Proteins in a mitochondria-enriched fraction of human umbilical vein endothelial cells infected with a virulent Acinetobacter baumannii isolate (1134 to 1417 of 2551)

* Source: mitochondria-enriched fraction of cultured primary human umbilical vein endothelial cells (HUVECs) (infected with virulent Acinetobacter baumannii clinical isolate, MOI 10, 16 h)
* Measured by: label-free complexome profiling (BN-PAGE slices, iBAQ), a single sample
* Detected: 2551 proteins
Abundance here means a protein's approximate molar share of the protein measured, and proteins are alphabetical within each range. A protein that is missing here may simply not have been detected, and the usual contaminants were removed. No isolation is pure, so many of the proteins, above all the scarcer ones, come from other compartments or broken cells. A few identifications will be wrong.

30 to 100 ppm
Alanine--tRNA ligase, cytoplasmic (AARS1) [P49588]: annotated in: cytoplasm and nucleus; Acetyl-CoA acetyltransferase, cytosolic (ACAT2) [Q9BWD1]: annotated in: cytoplasm and cytosol; Cytosolic acyl coenzyme A thioester hydrolase (ACOT7) [O00154]: annotated in: cytoplasm and cytosol; Lysosomal acid phosphatase (ACP2) [P11117]: annotated in: lysosome; Acylphosphatase-1 (ACYP1) [P07311]; ADP-ribosylhydrolase ARH3 (ADPRS) [Q9NX46]: annotated in: nucleus and cytoplasm; Aflatoxin B1 aldehyde reductase member 2 (AKR7A2) [O43488]: annotated in: mitochondrion and Golgi; Methylmalonate-semialdehyde/malonate-semialdehyde dehydrogenase [acylating], mitochondrial (ALDH6A1) [Q02252]: annotated in: mitochondrion; Anoctamin-10 (ANO10) [Q9NW15]: annotated in: cell membrane; AP-3 complex subunit beta-1 (AP3B1) [O00203]: annotated in: cytoplasmic vesicle and clathrin-coated vesicle membrane; Armadillo repeat-containing protein 10 (ARMC10) [Q8N2F6]: annotated in: endoplasmic reticulum and mitochondrion; Sodium/potassium-transporting ATPase subunit beta-1 (ATP1B1) [P05026]: annotated in: cell membrane and apical cell membrane.
ATP synthase F(0) complex subunit f, mitochondrial (ATP5MF) [P56134]: annotated in: mitochondrion; V-type proton ATPase subunit S1 (ATP6AP1) [Q15904]: annotated in: endoplasmic reticulum and cytoplasmic vesicle; BRCA2 and CDKN1A-interacting protein (BCCIP) [Q9P287]: annotated in: nucleus and cytoplasm; Mitotic checkpoint protein BUB3 (BUB3) [O43684]: annotated in: nucleus and chromosome; Uncharacterized protein C11orf98 (C11orf98) [E9PRG8]; Calcyclin-binding protein (CACYBP) [Q9HB71]: annotated in: nucleus and cytoplasm; Calcitonin gene-related peptide type 1 receptor (CALCRL) [Q16602]: annotated in: cell membrane; Calpain-1 catalytic subunit (CAPN1) [P07384]: annotated in: cytoplasm and cell membrane; Caspase-3 (CASP3) [P42574]: annotated in: cytoplasm; Calpastatin (CAST) [P20810]; Cyclin-Y (CCNY) [Q8ND76]: annotated in: cell membrane and nucleus; MICOS complex subunit MIC19 (CHCHD3) [Q9NX63]: annotated in: mitochondrion and cytoplasm.
Charged multivesicular body protein 4b (CHMP4B) [Q9H444]: annotated in: cytoplasm and cytosol; Cysteine and histidine-rich domain-containing protein 1 (CHORDC1) [Q9UHD1]; Protein canopy homolog 3 (CNPY3) [Q9BT09]: annotated in: endoplasmic reticulum; Collagen alpha-1(XVIII) chain (COL18A1) [P39060]: annotated in: secreted and extracellular space; Coatomer subunit beta (COPB1) [P53618]: annotated in: cytoplasm and Golgi; COP9 signalosome complex subunit 7b (COPS7B) [Q9H9Q2]: annotated in: cytoplasm and nucleus; Heme A synthase COX15 (COX15) [Q7KZN9]: annotated in: mitochondrion; Cold shock domain-containing protein E1 (CSDE1) [O75534]: annotated in: cytoplasm and stress granule; Exportin-2 (CSE1L) [P55060]: annotated in: cytoplasm and nucleus; Dipeptidyl peptidase 1 (CTSC) [P53634]: annotated in: lysosome; Cytochrome b5 (CYB5A) [P00167]: annotated in: endoplasmic reticulum and microsome membrane; CXXC motif containing zinc binding protein (CZIB) [Q9NWV4].
Small ribosomal subunit protein mS29 (DAP3) [P51398]: annotated in: mitochondrion; Dynactin subunit 1 (DCTN1) [Q14203]: annotated in: cytoplasm and cytoskeleton; ATP-dependent RNA helicase DDX19A (DDX19A/DDX19B) [Q9NUU7]: annotated in: cytoplasm and nucleus; Probable ATP-dependent RNA helicase DDX6 (DDX6) [P26196]: annotated in: cytoplasm and p-body; D-glutamate cyclase, mitochondrial (DGLUCY) [Q7Z3D6]: annotated in: mitochondrion; Developmentally-regulated GTP-binding protein 1 (DRG1) [Q9Y295]: annotated in: nucleus and cytoplasm; Dynein light chain 1, cytoplasmic (DYNLL1) [P63167]: annotated in: cytoplasm and cytoskeleton; Elongation factor 1-beta (EEF1B2) [P24534]; EF-hand domain-containing protein D2 (EFHD2) [Q96C19]: annotated in: membrane raft; Eukaryotic translation initiation factor 3 subunit B (EIF3B) [P55884]: annotated in: cytoplasm and stress granule; Eukaryotic translation initiation factor 3 subunit D (EIF3D) [O15371]: annotated in: cytoplasm; Eukaryotic translation initiation factor 3 subunit G (EIF3G) [O75821]: annotated in: cytoplasm and nucleus.
Eukaryotic translation initiation factor 3 subunit H (EIF3H) [O15372]: annotated in: cytoplasm; Band 4.1-like protein 3 (EPB41L3) [Q9Y2J2]: annotated in: cytoplasm and cytoskeleton; Endoplasmic reticulum-Golgi intermediate compartment protein 2 (ERGIC2) [Q96RQ1]: annotated in: endoplasmic reticulum and Golgi; Endothelial cell-selective adhesion molecule (ESAM) [Q96AP7]: annotated in: cell junction and adherens junction; Oxaloacetate tautomerase FAHD2A, mitochondrial (FAHD2A/FAHD2B) [Q96GK7]: annotated in: mitochondrion; Protein FAM107B (FAM107B) [Q9H098]; Protein NOXP20 (FAM114A1) [Q8IWE2]: annotated in: cytoplasm; Protein FAM210A (FAM210A) [Q96ND0]: annotated in: membrane and mitochondrion; Uncharacterized protein FAM241A (FAM241A) [Q8N8J7]: annotated in: membrane; Adrenodoxin, mitochondrial (FDX1) [P10109]: annotated in: mitochondrion; Fermitin family homolog 2 (FERMT2) [Q96AC1]: annotated in: cytoplasm and cell cortex; Four and a half LIM domains protein 2 (FHL2) [Q14192]: annotated in: cytoplasm and nucleus.
Peptidyl-prolyl cis-trans isomerase FKBP10 (FKBP10) [Q96AY3]: annotated in: endoplasmic reticulum; FUN14 domain-containing protein 2 (FUNDC2) [Q9BWH2]: annotated in: mitochondrion and nucleus; Ras GTPase-activating protein-binding protein 2 (G3BP2) [Q9UN86]: annotated in: cytoplasm and stress granule; 1,4-alpha-glucan-branching enzyme (GBE1) [Q04446]; GTPase IMAP family member 1 (GIMAP1) [Q8WWP7]: annotated in: endoplasmic reticulum and Golgi; Glyoxalase domain-containing protein 4 (GLOD4) [Q9HC38]: annotated in: mitochondrion; Glutamate dehydrogenase 1, mitochondrial (GLUD1/GLUD2) [P00367]: annotated in: mitochondrion and endoplasmic reticulum; Glia maturation factor beta (GMFB) [P60983]; Mannose-1-phosphate guanylyltransferase catalytic subunit beta (GMPPB) [Q9Y5P6]: annotated in: cytoplasm; Guanine nucleotide-binding protein subunit beta-4 (GNB4) [Q9HAV0]; Glucosamine-6-phosphate deaminase 1 (GNPDA1) [P46926]: annotated in: cytoplasm; GPI-anchor transamidase component GPAA1 (GPAA1) [O43292]: annotated in: endoplasmic reticulum.
Glycerol-3-phosphate dehydrogenase, mitochondrial (GPD2) [P43304]: annotated in: mitochondrion; Histone H3.2 (H3C15/H3-4/H3-3A/…) [Q71DI3]: annotated in: nucleus and chromosome; High mobility group protein B3 (HMGB3) [O15347]: annotated in: nucleus and chromosome; Heme oxygenase 1 (HMOX1) [P09601]: annotated in: endoplasmic reticulum; GTPase HRas (HRAS) [P01112]: annotated in: cell membrane and Golgi; Hydroxysteroid dehydrogenase-like protein 2 (HSDL2) [Q6YN16]: annotated in: peroxisome and mitochondrion; Heat shock 70 kDa protein 13 (HSPA13) [P48723]: annotated in: microsome and endoplasmic reticulum; Protein HTATIP2 (HTATIP2) [Q9BUP3]: annotated in: cytoplasm; Insulin-degrading enzyme (IDE) [P14735]: annotated in: cytoplasm and cytosol; Isocitrate dehydrogenase [NAD] subunit gamma, mitochondrial (IDH3G) [P51553]: annotated in: mitochondrion; Insulin-like growth factor 2 mRNA-binding protein 2 (IGF2BP2) [Q9Y6M1]: annotated in: nucleus and cytoplasm; Isochorismatase domain-containing protein 2 (ISOC2) [Q96AB3]: annotated in: cytoplasm and nucleus.
Integrin alpha-V (ITGAV) [P06756]: annotated in: cell membrane and cell junction; Kinectin (KTN1) [Q86UP2]: annotated in: endoplasmic reticulum; Lanosterol synthase (LSS) [P48449]: annotated in: endoplasmic reticulum; Dolichyl-diphosphooligosaccharide--protein glycosyltransferase subunit MAGT1 (MAGT1) [Q9H0U3]: annotated in: cell membrane and endoplasmic reticulum; Microtubule-associated protein 1 light chain 3 beta (MAP1LC3B/MAP1LC3B2/MAP1LC3A) [Q9GZQ8]: annotated in: cytoplasmic vesicle and autophagosome membrane; Methylcrotonoyl-CoA carboxylase subunit alpha, mitochondrial (MCCC1) [Q96RQ3]: annotated in: mitochondrion; Methylcrotonoyl-CoA carboxylase beta chain, mitochondrial (MCCC2) [Q9HCC0]: annotated in: mitochondrion; DNA replication licensing factor MCM2 (MCM2) [P49736]: annotated in: nucleus and chromosome; DNA replication licensing factor MCM3 (MCM3) [P25205]: annotated in: nucleus and chromosome; Major facilitator superfamily domain-containing protein 10 (MFSD10) [Q14728]: annotated in: nucleus and cell membrane; Large ribosomal subunit protein uL15m (MRPL15) [Q9P015]: annotated in: mitochondrion; Large ribosomal subunit protein bL27m (MRPL27) [Q9P0M9]: annotated in: mitochondrion.
Large ribosomal subunit protein mL39 (MRPL39) [Q9NYK5]: annotated in: mitochondrion; Large ribosomal subunit protein mL46 (MRPL46) [Q9H2W6]: annotated in: mitochondrion; Small ribosomal subunit protein bS16m (MRPS16) [Q9Y3D3]: annotated in: mitochondrion; Small ribosomal subunit protein uS17m (MRPS17) [Q9Y2R5]: annotated in: mitochondrion; Small ribosomal subunit protein mS31 (MRPS31) [Q92665]: annotated in: mitochondrion; Mitochondrial carrier homolog 1 (MTCH1) [Q9NZJ7]: annotated in: mitochondrion; Mitochondrial fission process protein 1 (MTFP1) [Q9UDX5]: annotated in: mitochondrion; N-alpha-acetyltransferase 10 (NAA10) [P41227]: annotated in: cytoplasm and nucleus; NAD kinase 2, mitochondrial (NADK2) [Q4G0N4]: annotated in: mitochondrion; NEDD8-activating enzyme E1 regulatory subunit (NAE1) [Q13564]: annotated in: cell membrane; Asparagine--tRNA ligase, cytoplasmic (NARS1) [O43776]: annotated in: cytoplasm; Neuronal calcium sensor 1 (NCS1) [P62166]: annotated in: Golgi and postsynaptic density.
Nicastrin (NCSTN) [Q92542]: annotated in: membrane and cytoplasmic vesicle membrane; NADH dehydrogenase [ubiquinone] 1 beta subcomplex subunit 11, mitochondrial (NDUFB11) [Q9NX14]: annotated in: mitochondrion; NADH dehydrogenase [ubiquinone] 1 beta subcomplex subunit 4 (NDUFB4) [O95168]: annotated in: mitochondrion; NADH dehydrogenase [ubiquinone] 1 beta subcomplex subunit 5, mitochondrial (NDUFB5) [O43674]: annotated in: mitochondrion; NADH dehydrogenase [ubiquinone] 1 subunit C2 (NDUFC2/NDUFC2-KCTD14) [O95298]: annotated in: mitochondrion; Nectin-2 (NECTIN2) [Q92692]: annotated in: cell membrane; NFU1 iron-sulfur cluster scaffold homolog, mitochondrial (NFU1) [Q9UMS0]: annotated in: mitochondrion and cytoplasm; Omega-amidase NIT2 (NIT2) [Q9NQR4]: annotated in: cytoplasm; Nucleoside diphosphate kinase, mitochondrial (NME4) [O00746]: annotated in: mitochondrion; BOS complex subunit NOMO2 (NOMO2/NOMO3) [Q5JPE7]: annotated in: endoplasmic reticulum; Non-POU domain-containing octamer-binding protein (NONO) [Q15233]: annotated in: nucleus and nucleolus; Neuroplastin (NPTN) [Q9Y639]: annotated in: cell membrane and postsynaptic density.
Nuclear RNA export factor 1 (NXF1) [Q9UBU9]: annotated in: nucleus and nucleoplasm; OCIA domain-containing protein 1 (OCIAD1) [Q9NX40]: annotated in: endosome; ORM1-like protein 3 (ORMDL3) [Q8N138]: annotated in: endoplasmic reticulum; Polyadenylate-binding protein 4 (PABPC4) [Q13310]: annotated in: cytoplasm; Bifunctional 3'-phosphoadenosine 5'-phosphosulfate synthase 2 (PAPSS2) [O95340]; Poly [ADP-ribose] polymerase 1 (PARP1) [P09874]: annotated in: chromosome and nucleus; Alpha-parvin (PARVA) [Q9NVD7]: annotated in: cell junction and focal adhesion; Propionyl-CoA carboxylase alpha chain, mitochondrial (PCCA) [P05165]: annotated in: mitochondrion; 2',5'-phosphodiesterase 12 (PDE12) [Q6L8Q7]: annotated in: mitochondrion; Pyruvate dehydrogenase phosphatase regulatory subunit, mitochondrial (PDPR) [Q8NCN5]: annotated in: mitochondrion; ATP-dependent 6-phosphofructokinase, muscle type (PFKM) [P08237]: annotated in: cytoplasm; Phosphopentomutase (PGM2) [Q96G03]: annotated in: cytoplasm and cytosol.
GPI-anchor transamidase (PIGK) [Q92643]: annotated in: endoplasmic reticulum; Phosphatidylinositol transfer protein beta isoform (PITPNB) [P48739]: annotated in: Golgi and endoplasmic reticulum; Urokinase plasminogen activator surface receptor (PLAUR) [Q03405]: annotated in: cell membrane and cell projection; Procollagen-lysine,2-oxoglutarate 5-dioxygenase 1 (PLOD1) [Q02809]: annotated in: rough endoplasmic reticulum membrane; GDP-fucose protein O-fucosyltransferase 2 (POFUT2) [Q9Y2G5]: annotated in: endoplasmic reticulum and Golgi; Polymerase delta-interacting protein 2 (POLDIP2) [Q9Y2S7]: annotated in: mitochondrion and nucleus; Peptidyl-prolyl cis-trans isomerase D (PPID) [Q08752]: annotated in: cytoplasm and nucleus; Protein phosphatase 1 regulatory subunit 14B (PPP1R14B) [Q96C90]: annotated in: cytoplasm; Protein phosphatase 1 regulatory subunit 7 (PPP1R7) [Q15435]: annotated in: nucleus; Serine/threonine-protein phosphatase 2A 55 kDa regulatory subunit B alpha isoform (PPP2R2A) [P63151]; cAMP-dependent protein kinase type II-beta regulatory subunit (PRKAR2B) [P31323]: annotated in: cytoplasm and cell membrane; Protein kinase C alpha type (PRKCA) [P17252]: annotated in: cytoplasm and cell membrane.
Proteasome subunit beta type-7 (PSMB7) [Q99436]: annotated in: cytoplasm and nucleus; 26S proteasome regulatory subunit 7 (PSMC2) [P35998]: annotated in: cytoplasm; 26S proteasome non-ATPase regulatory subunit 1 (PSMD1) [Q99460]; 26S proteasome non-ATPase regulatory subunit 5 (PSMD5) [Q16401]; Protein tyrosine phosphatase type IVA 2 (PTP4A2/PTP4A1) [Q12974]: annotated in: cell membrane and early endosome; Poliovirus receptor (PVR) [P15151]: annotated in: cell membrane and secreted; Glutamine--tRNA ligase (QARS1) [P47897]: annotated in: cytoplasm and cytosol; Geranylgeranyl transferase type-2 subunit beta (RABGGTB) [P53611]; Rap1 GTPase-GDP dissociation stimulator 1 (RAP1GDS1) [P52306]: annotated in: cytoplasm and cytosol; Arginine--tRNA ligase, cytoplasmic (RARS1) [P54136]: annotated in: cytoplasm and cytosol; RNA-binding protein 39 (RBM39) [Q14498]: annotated in: nucleus; Transforming protein RhoA (RHOA) [P61586]: annotated in: cell membrane and cytoplasm.
RNA-binding protein RO60 (RO60) [P10155]: annotated in: cytoplasm; Ribosomal L1 domain-containing protein 1 (RSL1D1) [O76021]: annotated in: nucleus and nucleolus; Ras suppressor protein 1 (RSU1) [Q15404]; RNA transcription, translation and transport factor protein (RTRAF) [Q9Y224]: annotated in: nucleus and cytoplasm; SUMO-activating enzyme subunit 1 (SAE1) [Q9UBE0]: annotated in: nucleus; Secretory carrier-associated membrane protein 1 (SCAMP1) [O15126]: annotated in: Golgi and recycling endosome membrane; Scavenger receptor class B member 1 (SCARB1) [Q8WTV0]: annotated in: cell membrane and membrane; Sec1 family domain-containing protein 1 (SCFD1) [Q8WVM8]: annotated in: cytoplasm and endoplasmic reticulum; SEC23-interacting protein (SEC23IP) [Q9Y6Y8]: annotated in: cytoplasmic vesicle and copii-coated vesicle membrane; Translocation protein SEC62 (SEC62) [Q99442]: annotated in: endoplasmic reticulum; N-sulphoglucosamine sulphohydrolase (SGSH) [P51688]: annotated in: lysosome; Sigma non-opioid intracellular receptor 1 (SIGMAR1) [Q99720]: annotated in: nucleus and cytoplasmic vesicle.
Nucleotide exchange factor SIL1 (SIL1) [Q9H173]: annotated in: endoplasmic reticulum; Mitochondrial basic amino acids transporter (SLC25A29) [Q8N8R3]: annotated in: mitochondrion; Solute carrier family 25 member 32 (SLC25A32) [Q9H2D1]: annotated in: mitochondrion; Mitochondrial glutathione transporter SLC25A40 (SLC25A40) [Q8TBP6]: annotated in: mitochondrion; Zinc transporter 7 (SLC30A7) [Q8NEW0]: annotated in: Golgi and cytoplasmic vesicle; Choline transporter-like protein 2 (SLC44A2) [Q8IWA5]: annotated in: cell membrane and mitochondrion; Small nuclear ribonucleoprotein-associated protein N (SNRPN/SNRPB) [P63162]: annotated in: nucleus; Serine palmitoyltransferase 2 (SPTLC2) [O15270]: annotated in: endoplasmic reticulum; Signal recognition particle subunit SRP54 (SRP54) [P61011]: annotated in: nucleus and cytoplasm; Signal recognition particle subunit SRP72 (SRP72) [O76094]: annotated in: cytoplasm and endoplasmic reticulum; Signal recognition particle 9 kDa protein (SRP9) [P49458]: annotated in: cytoplasm; Signal recognition particle receptor subunit alpha (SRPRA) [P08240]: annotated in: endoplasmic reticulum.
Double-stranded RNA-binding protein Staufen homolog 1 (STAU1) [O95793]: annotated in: cytoplasm and rough endoplasmic reticulum; Syntaxin-binding protein 3 (STXBP3) [O00186]: annotated in: cytoplasm and cytosol; Formylglycine-generating enzyme (SUMF1) [Q8NBK3]: annotated in: endoplasmic reticulum; Very-long-chain enoyl-CoA reductase (TECR) [Q9NZ01]: annotated in: endoplasmic reticulum; THUMP domain-containing protein 1 (THUMPD1) [Q9NXG2]; Nucleolysin TIAR (TIAL1) [Q01085]: annotated in: nucleus and cytoplasm; Mitochondrial import inner membrane translocase subunit Tim8 B (TIMM8B) [Q9Y5J9]: annotated in: mitochondrion; Mitochondrial import inner membrane translocase subunit Tim9 (TIMM9) [Q9Y5J7]: annotated in: mitochondrion; Transmembrane protein 70, mitochondrial (TMEM70) [Q9BUB7]: annotated in: mitochondrion; Tropomodulin-3 (TMOD3) [Q9NYL9]: annotated in: cytoplasm and cytoskeleton; Tripeptidyl-peptidase 1 (TPP1) [O14773]: annotated in: lysosome and melanosome; Thioredoxin domain-containing protein 9 (TXNDC9) [O14530]: annotated in: cytoplasm and nucleus.
SUMO-activating enzyme subunit 2 (UBA2) [Q9UBT2]: annotated in: cytoplasm and nucleus; NEDD8-activating enzyme E1 catalytic subunit (UBA3) [Q8TBC4]; Ubiquitin-conjugating enzyme E2 D3 (UBE2D3/UBE2D2) [P61077]: annotated in: cell membrane and endosome membrane; NEDD8-conjugating enzyme Ubc12 (UBE2M) [P61081]; Ubiquitin-conjugating enzyme E2 R2 (UBE2R2) [Q712K3]; Vesicle-associated membrane protein 8 (VAMP8) [Q9BV40]: annotated in: lysosome and early endosome membrane; Valine--tRNA ligase (VARS1) [P26640]; Vasodilator-stimulated phosphoprotein (VASP) [P50552]: annotated in: cytoplasm and cytoskeleton; Vacuolar protein sorting-associated protein 4B (VPS4B) [O75351]: annotated in: late endosome membrane; von Willebrand factor (VWF) [P04275]: annotated in: secreted and extracellular space; WD repeat and FYVE domain-containing protein 1 (WDFY1) [Q8IWB7]: annotated in: early endosome; Xaa-Pro aminopeptidase 1 (XPNPEP1) [Q9NQW7]: annotated in: cytoplasm and cytosol.
Protein YIF1A (YIF1A) [O95070]: annotated in: endoplasmic reticulum and Golgi.

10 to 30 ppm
Multidrug resistance-associated protein 1 (ABCC1) [P33527]: annotated in: cell membrane and basolateral cell membrane; Isobutyryl-CoA dehydrogenase, mitochondrial (ACAD8) [Q9UKU7]: annotated in: mitochondrion; Peroxisomal acyl-coenzyme A oxidase 3 (ACOX3) [O15254]: annotated in: peroxisome; Activator of 90 kDa heat shock protein ATPase homolog 1 (AHSA1) [O95433]: annotated in: cytoplasm and cytosol; CD166 antigen (ALCAM) [Q13740]: annotated in: cell membrane and cell projection; Aldehyde dehydrogenase family 3 member A2 (ALDH3A2) [P51648]: annotated in: microsome membrane and endoplasmic reticulum; ADP-ribosylation factor-like protein 8B (ARL8B) [Q9NVJ2]: annotated in: late endosome membrane and lysosome; Bcl-2-like protein 13 (BCL2L13) [Q9BXK5]: annotated in: mitochondrion and nucleus; Dehydrogenase/reductase SDR family member 6 (BDH2) [Q9BUT1]: annotated in: cytoplasm; Probable cysteine--tRNA ligase, mitochondrial (CARS2) [Q9HA77]: annotated in: mitochondrion; Complement component C1q receptor (CD93) [Q9NPY3]: annotated in: cell membrane.
CCHC-type zinc finger nucleic acid binding protein (CNBP) [P62633]: annotated in: nucleus and cytoplasm; 2',3'-cyclic-nucleotide 3'-phosphodiesterase (CNP) [P09543]: annotated in: membrane and melanosome; COMM domain-containing protein 9 (COMMD9) [Q9P000]: annotated in: nucleus and cytoplasmic vesicle; CTP synthase 1 (CTPS1) [P17812]: annotated in: cytoplasm and cytosol; NADH-cytochrome b5 reductase 1 (CYB5R1) [Q9UHQ9]: annotated in: membrane; ATP synthase subunit s, mitochondrial (DMAC2L) [Q99766]: annotated in: mitochondrion; DnaJ homolog subfamily C member 8 (DNAJC8) [O75937]: annotated in: nucleus; 5-hydroxymethyl-dUMP N-hydrolase (DNPH1) [O43598]: annotated in: cytoplasm and nucleus; Dual specificity protein phosphatase 23 (DUSP23) [Q9BVJ7]: annotated in: cytoplasm and cytosol; Cytoplasmic dynein 1 heavy chain 1 (DYNC1H1) [Q14204]: annotated in: cytoplasm and cytoskeleton; Cytoplasmic dynein 1 light intermediate chain 2 (DYNC1LI2) [O43237]: annotated in: cytoplasm and cytoskeleton.
Dysferlin (DYSF) [O75923]: annotated in: cell membrane and sarcolemma; Eukaryotic translation elongation factor 1 epsilon-1 (EEF1E1) [O43324]: annotated in: cytoplasm and cytosol; Translation initiation factor eIF2B subunit alpha (EIF2B1) [Q14232]: annotated in: cytoplasm and cytosol; Protein FAM136A (FAM136A) [Q96C01]; Filamin-binding LIM protein 1 (FBLIM1) [Q8WUP2]: annotated in: cell junction and focal adhesion; Farnesyl pyrophosphate synthase (FDPS) [P14324]: annotated in: cytoplasm; Peptidyl-prolyl cis-trans isomerase FKBP9 (FKBP9) [O95302]: annotated in: endoplasmic reticulum; Ferritin heavy chain (FTH1) [P02794]: annotated in: cytoplasm and lysosome; Beta-galactosidase (GLB1) [P16278]: annotated in: lysosome and cytoplasm; Glioma pathogenesis-related protein 1 (GLIPR1) [P48060]: annotated in: membrane; Mannose-1-phosphate guanylyltransferase regulatory subunit alpha (GMPPA) [Q96IJ6]: annotated in: cytoplasm.
Dihydroxyacetone phosphate acyltransferase (GNPAT) [O15228]: annotated in: peroxisome; Heterogeneous nuclear ribonucleoprotein R (HNRNPR) [O43390]: annotated in: nucleus and microsome; Importin-9 (IPO9) [Q96P70]: annotated in: cytoplasm and nucleus; 3-ketodihydrosphingosine reductase (KDSR) [Q06136]: annotated in: endoplasmic reticulum; Ragulator complex protein LAMTOR3 (LAMTOR3) [Q9UHA4]: annotated in: late endosome membrane; Leucine--tRNA ligase, mitochondrial (LARS2) [Q15031]: annotated in: mitochondrion; Alpha-2-macroglobulin receptor-associated protein (LRPAP1) [P30533]: annotated in: rough endoplasmic reticulum lumen and endoplasmic reticulum; Large ribosomal subunit protein bL21m (MRPL21) [Q7Z2W9]: annotated in: mitochondrion; Large ribosomal subunit protein mL43 (MRPL43) [Q8N983]: annotated in: mitochondrion; NADH dehydrogenase [ubiquinone] 1 beta subcomplex subunit 3 (NDUFB3) [O43676]: annotated in: mitochondrion; NudC domain-containing protein 2 (NUDCD2) [Q8WVJ2]: annotated in: chromosome and centromere.
Acyl-coenzyme A diphosphatase NUDT19 (NUDT19) [A8MXV4]: annotated in: peroxisome; Dynamin-like GTPase OPA1, mitochondrial (OPA1) [O60313]: annotated in: mitochondrion; Platelet-activating factor acetylhydrolase IB subunit beta (PAFAH1B1) [P43034]: annotated in: cytoplasm and cytoskeleton; ATP-dependent 6-phosphofructokinase, liver type (PFKL) [P17858]: annotated in: cytoplasm; Phosphoacetylglucosamine mutase (PGM3) [O95394]; Membrane-associated progesterone receptor component 1 (PGRMC1) [O00264]: annotated in: microsome membrane and smooth endoplasmic reticulum membrane; Phospholipid scramblase 3 (PLSCR3) [Q9NRY6]: annotated in: mitochondrion and nucleus; Plexin-D1 (PLXND1) [Q9Y4D7]: annotated in: cell membrane and cell projection; DNA-directed RNA polymerase II subunit RPB1 (POLR2A) [P24928]: annotated in: nucleus and cytoplasm; Protoporphyrinogen oxidase (PPOX) [P50336]: annotated in: mitochondrion; Lysosomal Pro-X carboxypeptidase (PRCP) [P42785]: annotated in: lysosome.
Protein arginine N-methyltransferase 5 (PRMT5) [O14744]: annotated in: cytoplasm and nucleus; Histone-binding protein RBBP4 (RBBP4) [Q09028]: annotated in: nucleus and chromosome; Retinol dehydrogenase 13 (RDH13) [Q8NBN7]: annotated in: mitochondrion; GTP-binding protein Rheb (RHEB) [Q15382]: annotated in: endomembrane system and lysosome; Protein XRP2 (RP2) [O75695]: annotated in: cell membrane and cell projection; Active regulator of SIRT1 (RPS19BP1) [Q86WX3]: annotated in: nucleus and nucleolus; Ribosome-binding protein 1 (RRBP1) [Q9P2E9]: annotated in: endoplasmic reticulum; Serine--tRNA ligase, mitochondrial (SARS2) [Q9NP81]: annotated in: mitochondrion; Secernin-1 (SCRN1) [Q12765]: annotated in: cytoplasm; Septin-2 (SEPTIN2) [Q15019]: annotated in: cytoplasm and cytoskeleton; Proto-oncogene tyrosine-protein kinase Src (SRC) [P12931]: annotated in: cell membrane and mitochondrion.
Synaptojanin-2-binding protein (SYNJ2BP) [P57105]: annotated in: mitochondrion; Phosphatidate cytidylyltransferase, mitochondrial (TAMM41) [Q96BW9]: annotated in: mitochondrion; Tapasin (TAPBP) [O15533]: annotated in: endoplasmic reticulum; TAR DNA-binding protein 43 (TARDBP) [Q13148]: annotated in: nucleus and cytoplasm; Transmembrane emp24 domain-containing protein 4 (TMED4) [Q7Z7H5]: annotated in: endoplasmic reticulum; Thiol S-methyltransferase TMT1A (TMT1A) [Q9H8H3]: annotated in: lipid droplet and endoplasmic reticulum; Transportin-1 (TNPO1) [Q92973]: annotated in: cytoplasm and nucleus; Torsin-1A-interacting protein 2 (TOR1AIP2) [Q8NFQ8]: annotated in: endoplasmic reticulum and nucleus; Tropomyosin 1 (TPM1) [F5H7S3]; UBX domain-containing protein 4 (UBXN4) [Q92575]: annotated in: endoplasmic reticulum and nucleus; Cytochrome b-c1 complex subunit 9 (UQCR10) [Q9UDW1]: annotated in: mitochondrion.
Vesicle-associated membrane protein-associated protein A (VAPA) [Q9P0L0]: annotated in: endoplasmic reticulum and cell membrane; Tryptophan--tRNA ligase, cytoplasmic (WARS1) [P23381]: annotated in: cytoplasm.